SDC4 (Syndecan 4), Canis lupus [J9NZ79]

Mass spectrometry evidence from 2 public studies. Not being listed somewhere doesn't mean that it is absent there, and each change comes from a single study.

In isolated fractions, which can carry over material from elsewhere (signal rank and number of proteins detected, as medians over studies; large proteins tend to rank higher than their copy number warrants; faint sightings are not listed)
MDCK cells, extracellular vesicles	rank 130 of 780 (1 study)
cerebrospinal fluid, SEC fraction 5	rank 330 of 1200 (1 study)

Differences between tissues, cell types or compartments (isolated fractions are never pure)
SEC fraction 3 vs SEC fraction 5 — pooled cerebrospinal fluid from dogs — 51× lower (n=3)